Title: rplX Large ribosomal subunit protein uL24, Klebsiella pneumoniae [A0A0H3GU18]

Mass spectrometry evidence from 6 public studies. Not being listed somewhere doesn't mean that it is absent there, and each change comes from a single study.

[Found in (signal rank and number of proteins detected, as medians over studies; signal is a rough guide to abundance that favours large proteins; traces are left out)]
- cultured cells; no. 46 of 1500 (6 studies, 18 to 210)

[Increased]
- Klebsiella pneumoniae strain 03-311-0071 bacterial cultures | human serum vs RPMI 1640 medium (2 h) | 2.2× (n=6)
- cultured Klebsiella pneumoniae multi-drug resistant clinical isolate KC32 cells grown in LB broth | lyophilized vs flash-frozen cell pellets before bead-beating | 2.5× (n=5)
- cultured Klebsiella pneumoniae multi-drug resistant clinical isolate KC89 cells grown in LB broth | lyophilized vs flash-frozen cell pellets before bead-beating | 3× (n=3)